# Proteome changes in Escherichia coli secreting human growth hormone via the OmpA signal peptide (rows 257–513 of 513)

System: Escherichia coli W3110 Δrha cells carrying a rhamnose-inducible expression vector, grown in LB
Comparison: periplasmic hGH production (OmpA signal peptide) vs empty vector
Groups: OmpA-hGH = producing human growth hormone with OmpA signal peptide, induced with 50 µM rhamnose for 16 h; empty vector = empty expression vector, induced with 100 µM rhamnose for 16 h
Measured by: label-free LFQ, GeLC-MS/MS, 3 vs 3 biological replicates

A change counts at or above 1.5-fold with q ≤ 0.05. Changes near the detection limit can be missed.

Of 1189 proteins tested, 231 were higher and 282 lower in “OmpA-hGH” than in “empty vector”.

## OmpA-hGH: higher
gcd — 2.2x, 3/3 agree
fecA — 2.2x, 3/3 agree
coaBC — 2.2x, 3/3 agree
cysN — 2.2x, 3/3 agree
tsx — 2.2x, 3/3 agree
ygiM — 2.1x, 3/3 agree
pdxJ — 2.1x, 3/3 agree
speA — 2.1x, 3/3 agree
sdhD — 2.1x, 3/3 agree
lamB — 2.1x, 3/3 agree
purU — 2.1x, 3/3 agree
panB — 2.1x, 3/3 agree
damX — 2.1x, 3/3 agree
cheA — 2.1x, 3/3 agree
rpsS — 2.1x, 3/3 agree
wbbK — 2.1x, 3/3 agree
thrS — 2.1x, 3/3 agree
speB — 2.1x, 3/3 agree
cstA — 2x, 3/3 agree
lpdA — 2x, 3/3 agree
glyQ — 2x, 3/3 agree
metK — 2x, 3/3 agree
nuoI — 2x, 3/3 agree
pal — 2x, 3/3 agree
diaA — 2x, 3/3 agree
uidR — 2x, 3/3 agree
secG — 2x, 3/3 agree
lolB — 2x, 3/3 agree
degP — 2x, 3/3 agree
mscS — 2x, 3/3 agree
mreB — 2x, 3/3 agree
gltA — 2x, 3/3 agree
yaaA — 1.9x, 3/3 agree
nikR — 1.9x, 3/3 agree
sucD — 1.9x, 3/3 agree
fliF — 1.9x, 3/3 agree
slyB — 1.9x, 3/3 agree
nlpA — 1.9x, 3/3 agree
wbbJ — 1.9x, 3/3 agree
lolD — 1.9x, 3/3 agree
rpsQ — 1.9x, 3/3 agree
fabI — 1.9x, 3/3 agree
ppsR — 1.9x, 3/3 agree
pheS — 1.9x, 3/3 agree
rplS — 1.9x, 3/3 agree
dcd — 1.9x, 3/3 agree
rplQ — 1.9x, 3/3 agree
tufA/tufB — 1.9x, 3/3 agree
malT — 1.9x, 3/3 agree
ykgG — 1.9x, 3/3 agree
hflD — 1.9x, 3/3 agree
rpsM — 1.8x, 3/3 agree
lptE — 1.8x, 3/3 agree
ppiD — 1.8x, 3/3 agree
hslV — 1.8x, 3/3 agree
fiu — 1.8x, 3/3 agree
flgF — 1.8x, 3/3 agree
proQ — 1.8x, 3/3 agree
yajC — 1.8x, 3/3 agree
btuR — 1.8x, 3/3 agree
aceF — 1.8x, 3/3 agree
ompT — 1.8x, 3/3 agree
moeB — 1.8x, 3/3 agree
trpS — 1.8x, 3/3 agree
hflK — 1.8x, 3/3 agree
pykA — 1.8x, 3/3 agree
fliG — 1.7x, 3/3 agree
rpoA — 1.7x, 3/3 agree
ompX — 1.7x, 3/3 agree
cysJ — 1.7x, 3/3 agree
htpG — 1.7x, 3/3 agree
hflC — 1.7x, 3/3 agree
tyrS — 1.7x, 3/3 agree
nuoA — 1.7x, 3/3 agree
sucB — 1.7x, 3/3 agree
kilR — 1.7x, 3/3 agree
pfkA — 1.7x, 3/3 agree
aceE — 1.7x, 3/3 agree
ompF — 1.7x, 3/3 agree
rlmH — 1.7x, 3/3 agree
gapA — 1.7x, 3/3 agree
rcsF — 1.7x, 3/3 agree
mlaA — 1.7x, 3/3 agree
rpsC — 1.7x, 3/3 agree
fadL — 1.7x, 3/3 agree
rihA — 1.7x, 3/3 agree
trhP — 1.7x, 3/3 agree
aer — 1.6x, 3/3 agree
ftnA — 1.6x, 3/3 agree
murA — 1.6x, 3/3 agree
rplA — 1.6x, 3/3 agree
rplF — 1.6x, 3/3 agree
rpsR — 1.6x, 3/3 agree
metE — 1.6x, 3/3 agree
nagB — 1.6x, 3/3 agree
garR — 1.6x, 3/3 agree
degS — 1.6x, 3/3 agree
zapG — 1.6x, 3/3 agree
tolC — 1.6x, 3/3 agree
gltL — 1.6x, 3/3 agree
pepA — 1.6x, 3/3 agree
modC — 1.6x, 3/3 agree
potA — 1.6x, 3/3 agree
minD — 1.6x, 3/3 agree
plsX — 1.6x, 3/3 agree
dnaA — 1.6x, 3/3 agree
pyrI — 1.6x, 3/3 agree
guaC — 1.6x, 3/3 agree
ypeA — 1.6x, 3/3 agree
sucA — 1.6x, 3/3 agree
malK — 1.5x, 3/3 agree
proC — 1.5x, 3/3 agree
dacA — 1.5x, 3/3 agree
tsr — 1.5x, 3/3 agree
atpG — 1.5x, 3/3 agree
serA — 1.5x, 3/3 agree
glpK — 1.5x, 3/3 agree
ybbO — 1.5x, 3/3 agree
lldD — 1.5x, 3/3 agree

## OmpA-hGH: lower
yajQ — 2.7x, 3/3 agree
mlaC — 2.7x, 3/3 agree
ydhF — 2.7x, 3/3 agree
oppA — 2.7x, 3/3 agree
map — 2.7x, 3/3 agree
surA — 2.6x, 3/3 agree
yghU — 2.6x, 3/3 agree
astD — 2.6x, 3/3 agree
sspA — 2.6x, 3/3 agree
queF — 2.6x, 3/3 agree
dcp — 2.6x, 3/3 agree
cdd — 2.6x, 2/2 agree
rpsN — 2.6x, 3/3 agree
yceM — 2.5x, 3/3 agree
ihfA — 2.5x, 3/3 agree
astA — 2.5x, 3/3 agree
dxs — 2.4x, 3/3 agree
hdhA — 2.4x, 3/3 agree
luxS — 2.4x, 3/3 agree
fur — 2.4x, 3/3 agree
yafC — 2.4x, 3/3 agree
nadE — 2.3x, 3/3 agree
kdsB — 2.3x, 3/3 agree
rfbD — 2.3x, 3/3 agree
ribF — 2.3x, 2/2 agree
rbfA — 2.3x, 3/3 agree
rpiA — 2.3x, 3/3 agree
cheZ — 2.3x, 3/3 agree
katE — 2.3x, 3/3 agree
nagC — 2.3x, 3/3 agree
kbp — 2.2x, 3/3 agree
gstA — 2.2x, 3/3 agree
yecA — 2.2x, 3/3 agree
sspB — 2.2x, 3/3 agree
frdA — 2.2x, 3/3 agree
azoR — 2.2x, 2/2 agree
amiC — 2.2x, 3/3 agree
hsdR — 2.2x, 3/3 agree
dnaG — 2.1x, 3/3 agree
pgk — 2.1x, 3/3 agree
mdoD — 2.1x, 3/3 agree
rseB — 2.1x, 3/3 agree
pckA — 2.1x, 3/3 agree
rpmD — 2.1x, 3/3 agree
yihX — 2.1x, 3/3 agree
lpoB — 2.1x, 3/3 agree
bglA — 2x, 3/3 agree
nagA — 2x, 3/3 agree
ubiE — 2x, 3/3 agree
ybhK — 2x, 3/3 agree
yfcH — 2x, 3/3 agree
ygfK — 2x, 3/3 agree
kdgK — 2x, 3/3 agree
sodB — 2x, 3/3 agree
cysE — 2x, 3/3 agree
fbaB — 2x, 3/3 agree
uxuB — 2x, 3/3 agree
gabT — 2x, 3/3 agree
ybaY — 1.9x, 3/3 agree
pstA — 1.9x, 3/3 agree
gabD — 1.9x, 3/3 agree
rplP — 1.9x, 3/3 agree
prpB — 1.9x, 3/3 agree
iscA — 1.9x, 3/3 agree
acuI — 1.9x, 3/3 agree
uvrD — 1.9x, 3/3 agree
flgH — 1.9x, 3/3 agree
ydgH — 1.9x, 3/3 agree
hrpA — 1.9x, 3/3 agree
zapA — 1.9x, 3/3 agree
folD — 1.9x, 3/3 agree
yeeZ — 1.9x, 3/3 agree
rlpA — 1.8x, 3/3 agree
fklB — 1.8x, 3/3 agree
flu — 1.8x, 3/3 agree
tsaD — 1.8x, 3/3 agree
ubiI — 1.8x, 3/3 agree
treA — 1.8x, 2/2 agree
yfeX — 1.8x, 3/3 agree
kdgR — 1.8x, 3/3 agree
bfr — 1.8x, 3/3 agree
iscS — 1.8x, 3/3 agree
fabA — 1.8x, 3/3 agree
gpmB — 1.8x, 3/3 agree
fucO — 1.8x, 3/3 agree
usg — 1.8x, 3/3 agree
sucC — 1.8x, 3/3 agree
mppA — 1.8x, 3/3 agree
rlmE — 1.8x, 3/3 agree
phoP — 1.8x, 3/3 agree
glgP — 1.8x, 3/3 agree
glcG — 1.8x, 3/3 agree
fmt — 1.8x, 3/3 agree
ygiC — 1.8x, 3/3 agree
gltD — 1.7x, 3/3 agree
rsuA — 1.7x, 3/3 agree
dgcQ — 1.7x, 3/3 agree
lapB — 1.7x, 3/3 agree
groES — 1.7x, 3/3 agree
dppD — 1.7x, 3/3 agree
slt — 1.7x, 3/3 agree
nusB — 1.7x, 3/3 agree
uacR — 1.7x, 3/3 agree
metH — 1.7x, 3/3 agree
ligA — 1.7x, 3/3 agree
rpsH — 1.7x, 3/3 agree
mutS — 1.7x, 3/3 agree
bglX — 1.7x, 3/3 agree
purL — 1.7x, 3/3 agree
mrr — 1.7x, 3/3 agree
hybC — 1.7x, 3/3 agree
gltB — 1.6x, 3/3 agree
uspG — 1.6x, 3/3 agree
tatB — 1.6x, 3/3 agree
ilvD — 1.6x, 3/3 agree
ppnN — 1.6x, 3/3 agree
cysS — 1.6x, 3/3 agree
minE — 1.6x, 3/3 agree
rsgA — 1.6x, 3/3 agree
ftsZ — 1.6x, 3/3 agree
ychN — 1.6x, 3/3 agree
ddlA — 1.6x, 3/3 agree
uvrA — 1.6x, 3/3 agree
glgA — 1.6x, 3/3 agree
gcvT — 1.6x, 3/3 agree
rlmI — 1.5x, 3/3 agree
eda — 1.5x, 3/3 agree
yhhX — 1.5x, 3/3 agree
gpr — 1.5x, 3/3 agree
acnB — 1.5x, 3/3 agree
glnE — 1.5x, 3/3 agree

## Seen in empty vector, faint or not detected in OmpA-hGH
psuG — 3/3 replicates
lacI — 3/3 replicates
rpmF — 3/3 replicates
pspF — 3/3 replicates
dxr — 3/3 replicates
lptG — 3/3 replicates
tamA — 3/3 replicates